**Zymomonas mobilis psd (Phosphatidylserine decarboxylase proenzyme) [Q9X5E3]**

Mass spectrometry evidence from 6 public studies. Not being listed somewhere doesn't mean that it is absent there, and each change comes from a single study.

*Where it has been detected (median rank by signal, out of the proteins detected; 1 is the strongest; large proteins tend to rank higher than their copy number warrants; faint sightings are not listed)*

- cultured cells: no. 860 of 1500 (6 studies, 710 to 1000)

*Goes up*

- extracellular fraction (culture supernatant) of Zymomonas mobilis ZM4 expressing Caulobacter crescentus glycosyl hydrolase GH3; cellobiose-adapted growth vs glucose growth: 1.9× (n=3)
- Zymomonas mobilis ZM4 cells grown in rich medium with glucose; aerobic vs anaerobic growth, rich medium, stationary phase: 1.6× (n=3)